Proteins in serum-free medium conditioned by LPS plus IFN-γ-stimulated human THP-1 macrophages (75 min vehicle) [1-217 of 434]

PMA-differentiated THP-1 macrophages were stimulated with LPS and interferon-γ for 3 h, washed, and incubated for 75 min in serum-free, phenol-red-free medium with 0.1% DMSO. The medium was cleared of cells and debris, filtered, freeze-dried and analysed by DIA-PASEF mass spectrometry.

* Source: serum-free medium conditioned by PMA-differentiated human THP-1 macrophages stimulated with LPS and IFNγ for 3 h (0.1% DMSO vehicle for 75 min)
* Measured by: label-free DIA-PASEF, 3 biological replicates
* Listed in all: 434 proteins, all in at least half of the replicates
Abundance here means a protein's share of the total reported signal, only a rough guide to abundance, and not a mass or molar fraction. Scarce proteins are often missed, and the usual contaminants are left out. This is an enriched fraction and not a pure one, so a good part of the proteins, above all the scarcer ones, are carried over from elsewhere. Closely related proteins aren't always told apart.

1. Prothymosin alpha (PTMA)  11%, usual location: nucleus
2. Thymosin beta-4 (TMSB4X)  5.2%, usual location: cytoplasm and cytoskeleton
3. Cofilin-1 (CFL1)  4.3%, usual location: nucleus and cytoplasm
4. Elongation factor 1-alpha 1 (EEF1A1/EEF1A1P5)  2.8%, usual location: cytoplasm and nucleus
5. Alpha-enolase (ENO1)  2.4%, usual location: cytoplasm and cell membrane
6. High mobility group protein HMG-I/HMG-Y (HMGA1)  1.6%, usual location: nucleus and chromosome
7. Thymosin beta-10 (TMSB10)  1.6%, usual location: cytoplasm and cytoskeleton
8. Fructose-bisphosphate aldolase A (ALDOA)  1.3%, usual location: cytoplasm and myofibril
9. Histone H2B type 1-D (H2BC5)  1.2%, usual location: nucleus and chromosome
10. Nucleophosmin (NPM1)  1.1%, usual location: nucleus and nucleolus
11. Tubulin alpha-1B chain (TUBA1B)  1%, usual location: cytoplasm and cytoskeleton
12. 10 kDa heat shock protein, mitochondrial (HSPE1)  1%, usual location: mitochondrion
13. Actin, cytoplasmic 1 (ACTB)  0.99%, usual location: cytoplasm and cytoskeleton
14. Peptidyl-prolyl cis-trans isomerase A (PPIA)  0.98%, usual location: cytoplasm and secreted
15. Heterogeneous nuclear ribonucleoprotein A1 (HNRNPA1)  0.91%, usual location: nucleus and cytoplasm
16. 14-3-3 protein zeta/delta (YWHAZ)  0.89%, usual location: cytoplasm and melanosome
17. SH3 domain-binding glutamic acid-rich-like protein 3 (SH3BGRL3)  0.83%, usual location: cytoplasm and cytosol
18. 14-3-3 protein gamma (YWHAG)  0.65%, usual location: cytoplasm and cytosol
19. Profilin-1 (PFN1)  0.65%, usual location: cytoplasm and cytoskeleton
20. Tubulin alpha-1C chain (TUBA1C)  0.62%, usual location: cytoplasm and cytoskeleton
21. Galectin-1 (LGALS1)  0.61%, usual location: secreted and extracellular space
22. Heterogeneous nuclear ribonucleoprotein H3 (HNRNPH3)  0.6%, usual location: nucleus
23. Large ribosomal subunit protein eL13 (RPL13)  0.6%, usual location: cytoplasm
24. Y-box-binding protein 1 (YBX1)  0.6%, usual location: cytoplasm and nucleus
25. Heterogeneous nuclear ribonucleoprotein U (HNRNPU)  0.58%, usual location: nucleus and chromosome
26. Heterogeneous nuclear ribonucleoprotein F (HNRNPF)  0.57%, usual location: nucleus and nucleoplasm
27. Small acidic protein (SMAP)  0.52%
28. Large ribosomal subunit protein eL22 (RPL22)  0.51%, usual location: cytoplasm
29. Heat shock protein HSP 90-alpha (HSP90AA1)  0.5%, usual location: nucleus and cytoplasm
30. Poly [ADP-ribose] polymerase 1 (PARP1)  0.5%, usual location: chromosome and nucleus
31. Cysteine and glycine-rich protein 1 (CSRP1)  0.48%, usual location: nucleus
32. Heterogeneous nuclear ribonucleoprotein K (HNRNPK)  0.48%, usual location: cytoplasm and nucleus
33. Endoplasmin (HSP90B1)  0.47%, usual location: endoplasmic reticulum and sarcoplasmic reticulum lumen
34. Heterogeneous nuclear ribonucleoprotein H (HNRNPH1)  0.46%, usual location: nucleus and nucleoplasm
35. Eukaryotic translation initiation factor 5A-1 (EIF5A)  0.44%, usual location: cytoplasm and nucleus
36. C-C motif chemokine 4 (CCL4)  0.43%, usual location: secreted
37. Small ribosomal subunit protein eS21 (RPS21)  0.43%, usual location: cytoplasm and cytosol
38. Histone H1.5 (H1-5)  0.43%, usual location: nucleus and chromosome
39. Histone H2A type 1-B/E (H2AC4/H2AC11/H2AC7/…)  0.43%, usual location: nucleus and chromosome
40. T-complex protein 1 subunit beta (CCT2)  0.41%, usual location: cytoplasm
41. Non-selective voltage-gated ion channel VDAC1 (VDAC1)  0.4%, usual location: mitochondrion and cell membrane
42. Parkinson disease protein 7 (PARK7)  0.4%, usual location: cell membrane and cytoplasm
43. Heterogeneous nuclear ribonucleoproteins C1/C2 (HNRNPC)  0.4%, usual location: nucleus
44. Phosphoglycerate kinase 1 (PGK1)  0.39%, usual location: cytoplasm and cytosol
45. Fatty acid-binding protein 5 (FABP5)  0.39%, usual location: cytoplasm and nucleus
46. Vimentin (VIM)  0.39%, usual location: cytoplasm and cytoskeleton
47. 60 kDa heat shock protein, mitochondrial (HSPD1)  0.39%, usual location: mitochondrion
48. Non-selective voltage-gated ion channel VDAC2 (VDAC2)  0.38%, usual location: mitochondrion and membrane
49. Clathrin light chain A (CLTA)  0.38%, usual location: cytoplasmic vesicle membrane and membrane
50. Chromobox protein homolog 3 (CBX3)  0.37%, usual location: nucleus
51. Moesin (MSN)  0.37%, usual location: cell membrane and cytoplasm
52. RNA-binding protein 8A (RBM8A)  0.37%, usual location: nucleus and cytoplasm
53. Adapter SH3BGRL (SH3BGRL)  0.36%, usual location: cytoplasm and cytosol
54. Proliferation-associated protein 2G4 (PA2G4)  0.35%, usual location: cytoplasm and nucleus
55. Parathymosin (PTMS)  0.35%
56. Serine/threonine-protein kinase PAK 2 (PAK2)  0.35%, usual location: cytoplasm and nucleus
57. Heterogeneous nuclear ribonucleoprotein M (HNRNPM)  0.34%, usual location: nucleus and nucleolus
58. Charged multivesicular body protein 5 (CHMP5)  0.34%, usual location: cytoplasm and cytosol
59. Nucleolin (NCL)  0.34%, usual location: nucleus and nucleolus
60. Small ribosomal subunit protein uS5 (RPS2)  0.33%, usual location: cytoplasm and nucleus
61. Serine/arginine-rich splicing factor 3 (SRSF3)  0.33%, usual location: nucleus and cytoplasm
62. Elongation factor 1-delta (EEF1D)  0.33%, usual location: nucleus
63. Glutathione S-transferase P (GSTP1)  0.32%, usual location: cytoplasm and mitochondrion
64. Stress-70 protein, mitochondrial (HSPA9)  0.32%, usual location: mitochondrion and nucleus
65. Small ribosomal subunit protein uS19 (RPS15)  0.31%, usual location: cytoplasm
66. T-complex protein 1 subunit eta (CCT7)  0.31%, usual location: cytoplasm
67. Large ribosomal subunit protein eL6 (RPL6)  0.3%, usual location: cytoplasm and cytosol
68. Tubulin beta chain (TUBB)  0.3%, usual location: cytoplasm and cytoskeleton
69. Large ribosomal subunit protein uL3 (RPL3)  0.29%, usual location: nucleus and nucleolus
70. Allograft inflammatory factor 1 (AIF1)  0.29%, usual location: cytoplasm and cytoskeleton
71. GTP-binding nuclear protein Ran (RAN)  0.29%, usual location: nucleus and cytoplasm
72. Nuclear autoantigenic sperm protein (NASP)  0.28%, usual location: cytoplasm and nucleus
73. Elongation factor 2 (EEF2)  0.28%, usual location: cytoplasm and nucleus
74. Macrophage-capping protein (CAPG)  0.28%, usual location: nucleus and cytoplasm
75. Acyl-CoA-binding protein (DBI)  0.27%, usual location: endoplasmic reticulum and Golgi
76. Actin-related protein 2/3 complex subunit 5 (ARPC5)  0.27%, usual location: cytoplasm and cytoskeleton
77. Protein S100-A4 (S100A4)  0.27%, usual location: secreted and nucleus
78. Histone H1.4 (H1-4)  0.27%, usual location: nucleus and chromosome
79. Elongin-B (ELOB)  0.27%, usual location: nucleus
80. Proteasome subunit alpha type-6 (PSMA6)  0.27%, usual location: cytoplasm and nucleus
81. Activated RNA polymerase II transcriptional coactivator p15 (SUB1)  0.27%, usual location: nucleus
82. X-ray repair cross-complementing protein 5 (XRCC5)  0.27%, usual location: nucleus and nucleolus
83. Alpha-endosulfine (ENSA)  0.26%, usual location: cytoplasm
84. Rho GDP-dissociation inhibitor 1 (ARHGDIA)  0.26%, usual location: cytoplasm
85. Prelamin-A/C (LMNA)  0.26%, usual location: nucleus and nucleoplasm
86. Large ribosomal subunit protein uL11 (RPL12)  0.25%, usual location: cytoplasm
87. 14-3-3 protein theta (YWHAQ)  0.25%, usual location: cytoplasm
88. Stress-induced-phosphoprotein 1 (STIP1)  0.25%, usual location: cytoplasm and nucleus
89. Stathmin (STMN1)  0.25%, usual location: cytoplasm and cytoskeleton
90. Chloride intracellular channel protein 1 (CLIC1)  0.25%, usual location: nucleus and cytoplasm
91. Non-histone chromosomal protein HMG-17 (HMGN2)  0.25%, usual location: nucleus and cytoplasm
92. Protein SET (SET)  0.24%, usual location: cytoplasm and cytosol
93. Large ribosomal subunit protein eL43 (RPL37A)  0.24%, usual location: cytoplasm
94. Protein S100-A9 (S100A9)  0.24%, usual location: secreted and cytoplasm
95. Small ribosomal subunit protein uS4 (RPS9)  0.23%, usual location: cytoplasm and nucleus
96. Heat shock cognate 71 kDa protein (HSPA8)  0.23%, usual location: cytoplasm and melanosome
97. Superoxide dismutase [Mn], mitochondrial (SOD2)  0.22%, usual location: mitochondrion
98. Peptidyl-prolyl cis-trans isomerase E (PPIE)  0.22%, usual location: nucleus
99. Prosaposin (PSAP)  0.22%, usual location: lysosome and secreted
100. Protein canopy homolog 3 (CNPY3)  0.22%, usual location: endoplasmic reticulum
101. THO complex subunit 4 (ALYREF)  0.21%, usual location: nucleus and cytoplasm
102. Peptidyl-prolyl cis-trans isomerase F, mitochondrial (PPIF)  0.21%, usual location: mitochondrion
103. Small ribosomal subunit protein eS28 (RPS28)  0.21%, usual location: cytoplasm and cytosol
104. Ezrin (EZR)  0.21%, usual location: apical cell membrane and cell projection
105. Mesencephalic astrocyte-derived neurotrophic factor (MANF)  0.21%, usual location: secreted and endoplasmic reticulum
106. Peptidyl-prolyl cis-trans isomerase FKBP1A (FKBP1A)  0.19%, usual location: cytoplasm and cytosol
107. Transferrin receptor protein 1 (TFRC)  0.19%, usual location: cell membrane and melanosome
108. Adenosine 5'-monophosphoramidase HINT1 (HINT1)  0.19%, usual location: cytoplasm and nucleus
109. Prefoldin subunit 2 (PFDN2)  0.18%, usual location: nucleus and cytoplasm
110. Transcription factor BTF3 homolog 4 (BTF3L4)  0.18%
111. Large ribosomal subunit protein uL22 (RPL17)  0.18%, usual location: cytoplasm
112. Cystatin-B (CSTB)  0.18%, usual location: cytoplasm and nucleus
113. Creatine kinase B-type (CKB)  0.18%, usual location: cytoplasm and cytosol
114. Eukaryotic translation initiation factor 3 subunit I (EIF3I)  0.18%, usual location: cytoplasm
115. F-actin-capping protein subunit alpha-1 (CAPZA1)  0.18%, usual location: cytoplasm and cytoskeleton
116. LIM and SH3 domain protein 1 (LASP1)  0.18%, usual location: cytoplasm and cell cortex
117. Small ribosomal subunit protein uS3 (RPS3)  0.18%, usual location: cytoplasm and nucleus
118. Brain acid soluble protein 1 (BASP1)  0.18%, usual location: cell membrane and cell projection
119. ATP synthase F(1) complex subunit alpha, mitochondrial (ATP5F1A)  0.18%, usual location: mitochondrion and cell membrane
120. Alpha-actinin-4 (ACTN4)  0.17%, usual location: nucleus and cytoplasm
121. T-complex protein 1 subunit alpha (TCP1)  0.17%, usual location: cytoplasm and cytosol
122. Phosphatidylethanolamine-binding protein 1 (PEBP1)  0.17%, usual location: cytoplasm
123. Peroxiredoxin-1 (PRDX1)  0.17%, usual location: cytoplasm and melanosome
124. Heat shock 70 kDa protein 4 (HSPA4)  0.17%, usual location: cytoplasm
125. Protein S100-A8 (S100A8)  0.17%, usual location: secreted and cytoplasm
126. RNA-binding motif protein, X chromosome (RBMX)  0.17%, usual location: nucleus
127. High mobility group protein B2 (HMGB2)  0.17%, usual location: nucleus and chromosome
128. Heat shock protein HSP 90-beta (HSP90AB1)  0.16%, usual location: cytoplasm and melanosome
129. Peroxiredoxin-6 (PRDX6)  0.16%, usual location: cytoplasm and lysosome
130. Crk-like protein (CRKL)  0.16%
131. S-adenosylmethionine synthase isoform type-2 (MAT2A)  0.16%
132. Lupus La protein (SSB)  0.16%, usual location: nucleus
133. Transcription intermediary factor 1-beta (TRIM28)  0.16%, usual location: nucleus
134. 14-3-3 protein beta/alpha (YWHAB)  0.16%, usual location: cytoplasm and melanosome
135. Fascin (FSCN1)  0.16%, usual location: cytoplasm and cytosol
136. Large ribosomal subunit protein uL24 (RPL26)  0.16%, usual location: cytoplasm
137. Putative RNA-binding protein Luc7-like 2 (LUC7L2)  0.16%, usual location: nucleus and nucleoplasm
138. C-X-C motif chemokine 10 (CXCL10)  0.15%, usual location: secreted
139. 28 kDa heat- and acid-stable phosphoprotein (PDAP1)  0.15%
140. Fumarate hydratase, mitochondrial (FH)  0.15%, usual location: mitochondrion and cytoplasm
141. ADP-sugar pyrophosphatase (NUDT5)  0.15%, usual location: nucleus
142. Small ribosomal subunit protein uS2 (RPSA)  0.15%, usual location: cell membrane and cytoplasm
143. Bifunctional phosphoribosylaminoimidazole carboxylase/phosphoribosylaminoimidazole succinocarboxamide synthetase (PAICS)  0.15%
144. Heterogeneous nuclear ribonucleoprotein A0 (HNRNPA0)  0.14%, usual location: nucleus
145. Hepatoma-derived growth factor (HDGF)  0.14%, usual location: nucleus and cytoplasm
146. SERPINE1 mRNA-binding protein 1 (SERBP1)  0.14%, usual location: cytoplasm and nucleus
147. Thioredoxin (TXN)  0.14%, usual location: nucleus and cytoplasm
148. 14-3-3 protein epsilon (YWHAE)  0.14%, usual location: nucleus and cytoplasm
149. Translationally-controlled tumor protein (TPT1)  0.14%, usual location: cytoplasm
150. Large ribosomal subunit protein uL15 (RPL27A)  0.14%, usual location: cytoplasm
151. ATP synthase F(1) complex subunit beta, mitochondrial (ATP5F1B)  0.14%, usual location: mitochondrion
152. L-lactate dehydrogenase A chain (LDHA)  0.13%, usual location: cytoplasm
153. Splicing factor, proline- and glutamine-rich (SFPQ)  0.13%, usual location: nucleus and cytoplasm
154. Nuclear migration protein nudC (NUDC)  0.12%, usual location: cytoplasm and cytoskeleton
155. T-complex protein 1 subunit zeta (CCT6A)  0.12%, usual location: cytoplasm
156. Small ribosomal subunit protein uS7 (RPS5)  0.12%, usual location: cytoplasm and nucleus
157. Fatty acid synthase (FASN)  0.12%, usual location: cytoplasm and melanosome
158. Glyceraldehyde-3-phosphate dehydrogenase (GAPDH)  0.12%, usual location: cytoplasm and cytosol
159. Superoxide dismutase [Cu-Zn] (SOD1)  0.12%, usual location: cytoplasm and nucleus
160. Polyadenylate-binding protein-interacting protein 2 (PAIP2)  0.12%, usual location: cytoplasm
161. Small ribosomal subunit protein uS17 (RPS11)  0.12%, usual location: cytoplasm and nucleus
162. Eukaryotic peptide chain release factor GTP-binding subunit ERF3A (GSPT1)  0.12%
163. Protein RCC2 (RCC2)  0.12%, usual location: nucleus and nucleolus
164. 14 kDa phosphohistidine phosphatase (PHPT1)  0.12%, usual location: cytoplasm
165. Pyruvate kinase PKM (PKM)  0.12%, usual location: cytoplasm and nucleus
166. Calreticulin (CALR)  0.11%, usual location: endoplasmic reticulum and cytoplasm
167. Serine/threonine-protein phosphatase 5 (PPP5C)  0.11%, usual location: nucleus and cytoplasm
168. Large ribosomal subunit protein uL5 (RPL11)  0.11%, usual location: nucleus and nucleolus
169. Small ubiquitin-related modifier 3 (SUMO3)  0.11%, usual location: cytoplasm and nucleus
170. BolA-like protein 2 (BOLA2)  0.11%, usual location: cytoplasm and nucleus
171. Splicing factor 3B subunit 3 (SF3B3)  0.11%, usual location: nucleus
172. PC4 and SFRS1-interacting protein (PSIP1)  0.11%, usual location: nucleus
173. Sorting nexin-5 (SNX5)  0.11%, usual location: endosome and early endosome
174. Protein arginine N-methyltransferase 1 (PRMT1)  0.11%, usual location: nucleus and nucleoplasm
175. Glia maturation factor gamma (GMFG)  0.11%
176. CXXC motif containing zinc binding protein (CZIB)  0.11%
177. ATPase family AAA domain-containing protein 3A (ATAD3A)  0.11%, usual location: mitochondrion
178. Hydroxyacyl-coenzyme A dehydrogenase, mitochondrial (HADH)  0.1%, usual location: mitochondrion
179. Small ribosomal subunit protein eS10 (RPS10)  0.1%, usual location: cytoplasm and nucleus
180. Non-histone chromosomal protein HMG-14 (HMGN1)  0.1%, usual location: nucleus and cytoplasm
181. Large ribosomal subunit protein uL18 (RPL5)  0.1%, usual location: cytoplasm and nucleus
182. Heterogeneous nuclear ribonucleoproteins A2/B1 (HNRNPA2B1)  0.1%, usual location: nucleus and nucleoplasm
183. Histone H2B type 1-J (H2BC11)  0.1%, usual location: nucleus and chromosome
184. Polyadenylate-binding protein 2 (PABPN1)  0.1%, usual location: nucleus and cytoplasm
185. ADP-ribosylation factor 3 (ARF3/ARF1)  0.1%, usual location: Golgi and cytoplasm
186. Proteasome subunit alpha type-1 (PSMA1)  0.1%, usual location: cytoplasm and nucleus
187. Small ribosomal subunit protein eS12 (RPS12)  0.099%, usual location: cytoplasm and nucleus
188. Putative annexin A2-like protein (ANXA2P2/ANXA2)  0.099%, usual location: secreted and extracellular space
189. Flavin reductase (NADPH) (BLVRB)  0.099%, usual location: cytoplasm
190. S-formylglutathione hydrolase (ESD)  0.098%, usual location: cytoplasm and cytoplasmic vesicle
191. Thioredoxin domain-containing protein 12 (TXNDC12)  0.098%, usual location: endoplasmic reticulum
192. Heat shock protein beta-1 (HSPB1)  0.097%, usual location: cytoplasm and nucleus
193. Actin-related protein 2/3 complex subunit 1B (ARPC1B)  0.097%, usual location: cytoplasm and cytoskeleton
194. Elongation factor 1-beta (EEF1B2)  0.097%
195. T-complex protein 1 subunit delta (CCT4)  0.097%, usual location: cytoplasm and melanosome
196. Stromal membrane-associated protein 2 (SMAP2)  0.096%, usual location: cytoplasm
197. EF-hand domain-containing protein D2 (EFHD2)  0.096%, usual location: membrane raft
198. Polyglutamine-binding protein 1 (PQBP1)  0.095%, usual location: nucleus and cytoplasmic granule
199. Transitional endoplasmic reticulum ATPase (VCP)  0.094%, usual location: cytoplasm and cytosol
200. Reticulon-4 (RTN4)  0.093%, usual location: endoplasmic reticulum and cell membrane
201. Transgelin-2 (TAGLN2)  0.093%
202. Deoxyuridine 5'-triphosphate nucleotidohydrolase, mitochondrial (DUT)  0.093%, usual location: nucleus and mitochondrion
203. Tropomyosin alpha-3 chain (TPM3)  0.092%, usual location: cytoplasm and cytoskeleton
204. Large ribosomal subunit protein uL2 (RPL8)  0.092%, usual location: cytoplasm
205. Tropomyosin alpha-4 chain (TPM4)  0.091%, usual location: cytoplasm and cytoskeleton
206. Histone H1.3 (H1-3)  0.091%, usual location: nucleus and chromosome
207. Protein disulfide-isomerase (P4HB)  0.091%, usual location: endoplasmic reticulum and melanosome
208. Heat shock 70 kDa protein 1A (HSPA1A/HSPA1B)  0.091%, usual location: cytoplasm and nucleus
209. Small ribosomal subunit protein eS1 (RPS3A)  0.09%, usual location: cytoplasm and nucleus
210. Adenylyl cyclase-associated protein 1 (CAP1)  0.09%, usual location: cell membrane
211. Small ribosomal subunit protein eS25 (RPS25)  0.09%, usual location: cytoplasm
212. T-complex protein 1 subunit theta (CCT8)  0.089%, usual location: cytoplasm and cytoskeleton
213. Large ribosomal subunit protein eL20 (RPL18A)  0.088%, usual location: cytoplasm
214. Heterogeneous nuclear ribonucleoprotein L (HNRNPL)  0.088%, usual location: nucleus and nucleoplasm
215. Protein S100-A11 (S100A11)  0.087%, usual location: cytoplasm and nucleus
216. Small ribosomal subunit protein uS8 (RPS15A)  0.086%, usual location: cytoplasm and nucleus
217. Heterogeneous nuclear ribonucleoprotein A3 (HNRNPA3)  0.086%, usual location: nucleus

The most abundant proteins are small intracellular ones such as prothymosin alpha, thymosin beta-4, cofilin, histones and hnRNPs, indicating that much of the medium content comes from cell leakage or non-classical release rather than the secretory pathway. The pro-inflammatory chemokine CCL4 is among the classically secreted proteins detected.